## Bacteroides thetaiotaomicron BT_4327 (DUF4836 family protein)

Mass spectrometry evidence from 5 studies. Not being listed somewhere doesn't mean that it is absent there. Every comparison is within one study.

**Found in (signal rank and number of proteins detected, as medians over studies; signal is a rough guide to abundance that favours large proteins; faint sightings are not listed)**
cultured cells | no. 490 of 1900 (4 studies, 370 to 880)
cultured cells (Bacteroides thetaiotaomicron with Agathobacter rectalis) | no. 980 of 2000 (1 study)

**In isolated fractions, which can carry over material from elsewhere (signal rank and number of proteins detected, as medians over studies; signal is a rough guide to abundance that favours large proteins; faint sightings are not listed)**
cultured cells, membranes | no. 320 of 3200 (1 study)

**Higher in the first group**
rokA (glucokinase) deletion vs wild type, in whole cells of Bacteroides thetaiotaomicron VPI-5482: 1.6x (n=5)

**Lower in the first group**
bamH deletion vs wild type, in total membrane fraction of Bacteroides thetaiotaomicron VPI-5482 cultured anaerobically in rich medium: 3x (n=3)